LOC100721277 ATP-dependent RNA helicase DDX1 in Cavia porcellus

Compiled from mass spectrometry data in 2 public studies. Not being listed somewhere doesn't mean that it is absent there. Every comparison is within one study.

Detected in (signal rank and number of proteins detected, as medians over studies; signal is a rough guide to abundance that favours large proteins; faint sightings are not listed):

- retina; #110 of 6600 (1 study)
- sclera; #160 of 6100 (1 study)
- choroid; #230 of 6700 (1 study)
- cochlea; #590 of 1300 (1 study)